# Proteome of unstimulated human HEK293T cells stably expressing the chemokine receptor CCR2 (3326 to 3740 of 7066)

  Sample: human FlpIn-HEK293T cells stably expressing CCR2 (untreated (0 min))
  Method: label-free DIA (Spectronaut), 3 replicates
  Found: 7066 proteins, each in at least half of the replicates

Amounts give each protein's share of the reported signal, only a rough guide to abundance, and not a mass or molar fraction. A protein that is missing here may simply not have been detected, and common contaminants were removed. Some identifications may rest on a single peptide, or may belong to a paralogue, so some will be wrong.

  ZWINT [19 ppm]
  EXD2 [19 ppm]
  OBSL1 [19 ppm]
  CDK13 [19 ppm]
  C5orf24 [19 ppm]
  MRPL1 [19 ppm]
  PPP1R14C [19 ppm]
  TERF2 [19 ppm]
  WDR44 [19 ppm]
  SPCS1 [19 ppm]
  TACC1 [19 ppm]
  RBMS1 [19 ppm]
  CCNB2 [19 ppm]
  XPC [19 ppm]
  SCAF1 [19 ppm]
  CCDC93 [19 ppm]
  OR2F2 [19 ppm]
  ALKBH6 [19 ppm]
  ATAD2B [19 ppm]
  NACC1 [19 ppm]
  RBP1 [19 ppm]
  CCR2 [19 ppm]
  UTRN [19 ppm]
  MTMR9 [19 ppm]
  PLXNA1 [19 ppm]
  MGST3 [19 ppm]
  ORC4 [18 ppm]
  ZMYND8 [18 ppm]
  PHF2 [18 ppm]
  SLC5A6 [18 ppm]
  CIZ1 [18 ppm]
  CCDC137 [18 ppm]
  CLGN [18 ppm]
  TSPAN13 [18 ppm]
  RHOG [18 ppm]
  NUBP1 [18 ppm]
  RAB11FIP2 [18 ppm]
  CA8 [18 ppm]
  POLR3C [18 ppm]
  MUS81 [18 ppm]
  YTHDF1 [18 ppm]
  ASPH [18 ppm]
  QSOX2 [18 ppm]
  CUEDC2 [18 ppm]
  ERO1B [18 ppm]
  AAGAB [18 ppm]
  NUDT15 [18 ppm]
  HSPA13 [18 ppm]
  LUZP1 [18 ppm]
  ERI1 [18 ppm]
  MEN1 [18 ppm]
  RIOK2 [18 ppm]
  RNGTT [18 ppm]
  DHX57 [18 ppm]
  DAG1 [18 ppm]
  ELMO2 [18 ppm]
  TPRKB [18 ppm]
  SFSWAP [18 ppm]
  NT5C3B [18 ppm]
  TDRKH [18 ppm]
  SLAIN2 [18 ppm]
  EXOC7 [18 ppm]
  TLE1 [18 ppm]
  MGMT [18 ppm]
  EI24 [18 ppm]
  BUB1B [18 ppm]
  MGME1 [18 ppm]
  EXOSC5 [18 ppm]
  GBA1 [18 ppm]
  MNAT1 [18 ppm]
  GKAP1 [18 ppm]
  IPO11 [18 ppm]
  MAP1A [18 ppm]
  FIS1 [18 ppm]
  ATF7IP [18 ppm]
  CLK3 [18 ppm]
  KAT7 [18 ppm]
  CNOT11 [18 ppm]
  PTGFRN [18 ppm]
  STX4 [18 ppm]
  UBE3A [18 ppm]
  SRPK2 [18 ppm]
  PKMYT1 [18 ppm]
  TBC1D10B [18 ppm]
  VTI1B [18 ppm]
  CDC26 [18 ppm]
  DYNLT1 [18 ppm]
  KCTD15 [18 ppm]
  MAD1L1 [18 ppm]
  ORC3 [18 ppm]
  PURA [18 ppm]
  LRRFIP2 [18 ppm]
  ACOT8 [18 ppm]
  PTP4A2 [18 ppm]
  BLOC1S3 [18 ppm]
  MGA [18 ppm]
  DAXX [18 ppm]
  COG8 [18 ppm]
  DSCC1 [18 ppm]
  DCAKD [18 ppm]
  PRKAG1 [18 ppm]
  TMX4 [18 ppm]
  RMND1 [18 ppm]
  FHL2 [18 ppm]
  PARD3 [18 ppm]
  FAM98C [18 ppm]
  PPP1R9B [18 ppm]
  OSBPL11 [18 ppm]
  FAM169A [18 ppm]
  ERLIN1 [18 ppm]
  CHEK2 [18 ppm]
  TPMT [18 ppm]
  SYF2 [18 ppm]
  ROCK1 [18 ppm]
  BRCC3 [18 ppm]
  UXT [18 ppm]
  LACTB2 [18 ppm]
  TASOR2 [18 ppm]
  SLC12A4 [18 ppm]
  PHF3 [18 ppm]
  FIG4 [18 ppm]
  CRTAP [18 ppm]
  DESI1 [18 ppm]
  CEP41 [18 ppm]
  APPL1 [18 ppm]
  EFNB2 [17 ppm]
  PPFIA1 [17 ppm]
  TP53RK [17 ppm]
  IKBKG [17 ppm]
  HCCS [17 ppm]
  FKBP9 [17 ppm]
  C19orf25 [17 ppm]
  EMC8 [17 ppm]
  VPS50 [17 ppm]
  FNBP4 [17 ppm]
  DHX33 [17 ppm]
  CENPX [17 ppm]
  SUGP1 [17 ppm]
  YOD1 [17 ppm]
  ZC3H7A [17 ppm]
  PBX2 [17 ppm]
  RRAGA [17 ppm]
  TTC27 [17 ppm]
  AAMDC [17 ppm]
  THOC7 [17 ppm]
  PRMT3 [17 ppm]
  INTS7 [17 ppm]
  NCAM1 [17 ppm]
  WDR54 [17 ppm]
  MIS18A [17 ppm]
  CCDC50 [17 ppm]
  ZNF706 [17 ppm]
  PGGT1B [17 ppm]
  APOBEC3C [17 ppm]
  PPCS [17 ppm]
  PIK3R4 [17 ppm]
  CCDC77 [17 ppm]
  DHX8 [17 ppm]
  SURF6 [17 ppm]
  NAA30 [17 ppm]
  SHPRH [17 ppm]
  SLC1A3 [17 ppm]
  GBE1 [17 ppm]
  MAP2K3 [17 ppm]
  UBE2B [17 ppm]
  CTDP1 [17 ppm]
  NME4 [17 ppm]
  LANCL2 [17 ppm]
  HSDL2 [17 ppm]
  SDC1 [17 ppm]
  PHF8 [17 ppm]
  ABI2 [17 ppm]
  CUL5 [17 ppm]
  BCR [17 ppm]
  GEMIN8 [17 ppm]
  PARVA [17 ppm]
  TAF9 [17 ppm]
  BRD3 [17 ppm]
  EXOC6 [17 ppm]
  CTSA [17 ppm]
  ASAH1 [17 ppm]
  SIRT2 [17 ppm]
  UBE4B [17 ppm]
  RABGGTB [17 ppm]
  NUDT16L1 [17 ppm]
  GOPC [17 ppm]
  HECTD3 [17 ppm]
  SELENOI [17 ppm]
  EHMT2 [17 ppm]
  RABEP2 [17 ppm]
  POMGNT2 [17 ppm]
  MTR [17 ppm]
  ATP6V0C [17 ppm]
  TBK1 [17 ppm]
  WARS2 [17 ppm]
  FOCAD [17 ppm]
  KATNB1 [17 ppm]
  ACBD6 [17 ppm]
  EML1 [17 ppm]
  YIPF6 [17 ppm]
  RPS6KB1 [17 ppm]
  MORC3 [17 ppm]
  BRD8 [17 ppm]
  SFT2D3 [17 ppm]
  GPT2 [17 ppm]
  NGLY1 [17 ppm]
  FAM114A2 [17 ppm]
  ENPP4 [17 ppm]
  TP53I3 [17 ppm]
  NIBAN2 [17 ppm]
  VAMP8 [17 ppm]
  CBL [17 ppm]
  INTS3 [17 ppm]
  TOR1A [17 ppm]
  NUSAP1 [17 ppm]
  ATPAF2 [17 ppm]
  DIP2B [17 ppm]
  NIPBL [17 ppm]
  SPG21 [17 ppm]
  FADD [17 ppm]
  PINX1 [17 ppm]
  SMG9 [17 ppm]
  POLR3D [17 ppm]
  PRUNE1 [17 ppm]
  PPP6R1 [17 ppm]
  LSM5 [17 ppm]
  SIRT1 [17 ppm]
  SCPEP1 [17 ppm]
  CDKN2C [17 ppm]
  RANBP9 [17 ppm]
  DHX29 [17 ppm]
  RIOK3 [16 ppm]
  CENPE [16 ppm]
  COMMD2 [16 ppm]
  SFXN4 [16 ppm]
  SGF29 [16 ppm]
  EIF4ENIF1 [16 ppm]
  BPGM [16 ppm]
  SPDL1 [16 ppm]
  CPSF4 [16 ppm]
  FUCA2 [16 ppm]
  TPX2 [16 ppm]
  TIMM22 [16 ppm]
  WAC [16 ppm]
  MRPS24 [16 ppm]
  FNDC3A [16 ppm]
  NEDD4L [16 ppm]
  AIDA [16 ppm]
  WDR11 [16 ppm]
  SPOUT1 [16 ppm]
  GNG10 [16 ppm]
  HEMK2 [16 ppm]
  WDR37 [16 ppm]
  CNOT6L [16 ppm]
  NAA40 [16 ppm]
  PHF6 [16 ppm]
  KATNA1 [16 ppm]
  MED18 [16 ppm]
  STX10 [16 ppm]
  CFAP298 [16 ppm]
  NOM1 [16 ppm]
  PCK2 [16 ppm]
  ASF1B [16 ppm]
  MAEA [16 ppm]
  CLASP2 [16 ppm]
  SVIP [16 ppm]
  RAP2B [16 ppm]
  ADGRE5 [16 ppm]
  EHD1 [16 ppm]
  WRAP53 [16 ppm]
  ANKS1A [16 ppm]
  KNOP1 [16 ppm]
  CASP6 [16 ppm]
  UBXN4 [16 ppm]
  PDRG1 [16 ppm]
  AHCTF1 [16 ppm]
  ADPGK [16 ppm]
  NCAPD3 [16 ppm]
  C19orf47 [16 ppm]
  MPC2 [16 ppm]
  LSM14B [16 ppm]
  ANKRD17 [16 ppm]
  SMARCD2 [16 ppm]
  C15orf40 [16 ppm]
  TRMT11 [16 ppm]
  CTH [16 ppm]
  SELENOO [16 ppm]
  HSCB [16 ppm]
  GTSE1 [16 ppm]
  LXN [16 ppm]
  UQCC6 [16 ppm]
  TAX1BP3 [16 ppm]
  TPD52L1 [16 ppm]
  HMMR [16 ppm]
  SATB2 [16 ppm]
  UQCC1 [16 ppm]
  C1orf198 [16 ppm]
  PTK2 [16 ppm]
  PHF14 [16 ppm]
  SPIN1 [16 ppm]
  CES4A [16 ppm]
  SCOC [16 ppm]
  TMEM65 [16 ppm]
  ADD2 [16 ppm]
  SPAST [16 ppm]
  IFT56 [16 ppm]
  PDIA5 [16 ppm]
  PI4KB [16 ppm]
  CNOT4 [16 ppm]
  COQ8B [16 ppm]
  NUP42 [16 ppm]
  NEU1 [16 ppm]
  KIAA0586 [16 ppm]
  SLC27A2 [16 ppm]
  VRK3 [16 ppm]
  CCDC51 [16 ppm]
  TBC1D22A [16 ppm]
  TAMM41 [16 ppm]
  ERCC5 [16 ppm]
  ITSN1 [16 ppm]
  HSPA2 [16 ppm]
  RBAK [16 ppm, seen in 2 of 3]
  VPS52 [16 ppm]
  TNFRSF10B [16 ppm]
  HERC2 [16 ppm]
  MRPL21 [16 ppm]
  STK4 [16 ppm]
  MRPL16 [16 ppm]
  RTF2 [16 ppm]
  MED24 [16 ppm]
  WASHC4 [16 ppm]
  PTRH2 [16 ppm]
  LGALSL [16 ppm]
  ITGA5 [16 ppm]
  PON2 [16 ppm]
  COX7A2L [16 ppm]
  IST1 [16 ppm]
  HMGN1 [16 ppm]
  HERC5 [16 ppm]
  FHOD1 [16 ppm]
  MRPL4 [16 ppm]
  GTF2E1 [16 ppm]
  TSG101 [16 ppm]
  SERPINB8 [16 ppm]
  MRPS30 [16 ppm]
  ERCC2 [15 ppm]
  CRYZL1 [15 ppm]
  PRKAR1B [15 ppm]
  DPH1 [15 ppm]
  TEX264 [15 ppm]
  GAA [15 ppm]
  TACO1 [15 ppm]
  CTSZ [15 ppm]
  SHKBP1 [15 ppm]
  LGMN [15 ppm]
  VKORC1 [15 ppm]
  ALDOC [15 ppm]
  TRRAP [15 ppm]
  MOB2 [15 ppm]
  MPHOSPH8 [15 ppm]
  NFXL1 [15 ppm]
  MRPL20 [15 ppm]
  PMF1 [15 ppm]
  VIRMA [15 ppm]
  HS2ST1 [15 ppm]
  NCR3LG1 [15 ppm]
  APBB2 [15 ppm]
  SNRNP35 [15 ppm]
  FAM91A1 [15 ppm]
  EXOC1 [15 ppm]
  AAR2 [15 ppm]
  OXNAD1 [15 ppm]
  EIF1AD [15 ppm]
  MFGE8 [15 ppm]
  SMAD4 [15 ppm]
  TTYH3 [15 ppm]
  UBE2G2 [15 ppm]
  CLEC16A [15 ppm]
  GAK [15 ppm]
  RAF1 [15 ppm]
  INPP1 [15 ppm]
  PPIC [15 ppm]
  ABCC4 [15 ppm]
  TIAM1 [15 ppm]
  FHL3 [15 ppm]
  MMADHC [15 ppm]
  HDAC7 [15 ppm]
  TRIM23 [15 ppm]
  PHKG2 [15 ppm]
  CWC15 [15 ppm]
  GNE [15 ppm]
  CFAP36 [15 ppm]
  MPZL1 [15 ppm]
  MED29 [15 ppm]
  HSPA12A [15 ppm]
  STEEP1 [15 ppm]
  PPP3R1 [15 ppm]
  POP4 [15 ppm]
  GNB1L [15 ppm]
  ETHE1 [15 ppm]
  HAUS4 [15 ppm]
  PRKCI [15 ppm]
  TAB2 [15 ppm]
  MBD2 [15 ppm]
  USP16 [15 ppm]
  MRPS26 [15 ppm]
  CNPY4 [15 ppm]
  HARS2 [15 ppm]
  SHPK [15 ppm]
  EMC3 [15 ppm]
  COPS7B [15 ppm]
  TMC4 [15 ppm]
  SAC3D1 [15 ppm]
  POMK [15 ppm]
  BPNT2 [15 ppm]